Root proteome of Arabidopsis thaliana seedlings after 24 h of 150 mM NaCl versus control medium

Three-week-old Arabidopsis thaliana Col-0 plants grown in sterile culture were transferred for 24 h to medium with 150 mM NaCl or to control medium, and roots were harvested for label-free proteomics. Salt stress combines an osmotic component with the toxic effects of sodium ions, and over hours to days roots adjust their growth, cell walls and metabolism.

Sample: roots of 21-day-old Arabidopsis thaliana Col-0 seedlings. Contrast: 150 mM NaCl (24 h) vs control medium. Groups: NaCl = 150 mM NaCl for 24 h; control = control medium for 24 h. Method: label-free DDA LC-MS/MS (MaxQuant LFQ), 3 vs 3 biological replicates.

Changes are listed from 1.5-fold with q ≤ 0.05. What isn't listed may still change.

Of 2715 proteins compared, 27 were higher and 11 lower in “NaCl” than in “control”.

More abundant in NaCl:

| gene | description | factor | same direction in |
| --- | --- | --- | --- |
| BGAL4 | Beta-galactosidase 4 | 4.7x | 3/3 |
| BGAL1 | Beta-galactosidase 1 | 3.1x | 3/3 |
| BXL1 | Beta-D-xylosidase 1 | 3x | 3/3 |
| BGAL6 | Beta-galactosidase 6 | 2.9x | 3/3 |
| CYP81F4 | Cytochrome P450 81F4 | 2.7x | 3/3 |
| At1g21670 | DPP6 amino-terminal domain protein | 2.6x | 3/3 |
| LTP2 | Non-specific lipid-transfer protein 2 | 2.4x | 3/3 |
| LTP1 | Non-specific lipid-transfer protein 1 | 2.3x | 3/3 |
| CRRSP55 | Cysteine-rich repeat secretory protein 55 | 2.3x | 3/3 |
| PLP2 | Patatin-like protein 2 | 2.2x | 3/3 |
| At1g29670 | GDSL esterase/lipase At1g29670 | 2.2x | 3/3 |
| At4g20830 | Berberine bridge enzyme-like 19 | 2.2x | 3/3 |
| At1g78830 | EP1-like glycoprotein 2 | 2.2x | 3/3 |
| AT1G33590 | Leucine-rich repeat (LRR) family protein | 2.2x | 3/3 |
| AGAL1 | Alpha-galactosidase 1 | 2x | 3/3 |
| APG | GDSL esterase/lipase APG | 1.9x | 3/3 |
| PER34 | Peroxidase 34 | 1.9x | 3/3 |
| PAP22 | Purple acid phosphatase 22 | 1.9x | 3/3 |
| ATTI3 | Defensin-like protein 194 | 1.8x | 3/3 |
| SEC1A | Berberine bridge enzyme-like 1 | 1.8x | 2/2 |
| THAS1 | Thalianol synthase 1 | 1.7x | 3/3 |
| PSAG | Photosystem I reaction center subunit V, chloroplastic | 1.7x | 3/3 |
| OSM34 | Osmotin-like protein OSM34 | 1.6x | 3/3 |
| CYS4 | Cysteine proteinase inhibitor 4 | 1.6x | 3/3 |
| BGLU16 | Beta-glucosidase 16 | 1.6x | 3/3 |
| PER50 | Peroxidase 50 | 1.5x | 3/3 |
| KTI5 | Kunitz trypsin inhibitor 5 | 1.5x | 3/3 |

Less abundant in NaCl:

| gene | description | factor | same direction in |
| --- | --- | --- | --- |
| APR3 | 5'-adenylylsulfate reductase 3, chloroplastic | 3x | 3/3 |
| MAM3 | Methylthioalkylmalate synthase 3, chloroplastic | 2.8x | 3/3 |
| APR1 | 5'-adenylylsulfate reductase 1, chloroplastic | 2.7x | 3/3 |
| APS1 | ATP sulfurylase 1, chloroplastic | 2.5x | 3/3 |
| At4g22505 | Bifunctional inhibitor/lipid-transfer protein/seed storage 2S albumin superfamily protein | 2.2x | 3/3 |
| BCAT4 | Methionine aminotransferase BCAT4 | 2x | 3/3 |
| KTI1 | Kunitz trypsin inhibitor 1 | 1.9x | 3/3 |
| AED3 | Aspartyl protease AED3 | 1.9x | 3/3 |
| At5g01210 | HXXXD-type acyl-transferase family protein | 1.8x | 3/3 |
| SULTR1;2 | Sulfate transporter 1.2 | 1.7x | 3/3 |
| At2g02050 | NADH dehydrogenase [ubiquinone] 1 beta subcomplex subunit 7 | 1.6x | 3/3 |

Proteins that rise under salt are dominated by secreted and cell wall enzymes, including several beta-galactosidases, a beta-xylosidase, alpha-galactosidase, GDSL lipases, peroxidases and lipid-transfer proteins, pointing to cell wall remodelling. Proteins that fall include the sulfate transporter SULTR1;2 and the assimilation enzymes APS1, APR1 and APR3, along with BCAT4 and MAM3 of methionine chain elongation for aliphatic glucosinolates. This suggests sulfur uptake and assimilation and aliphatic glucosinolate synthesis are scaled back in salt-stressed roots.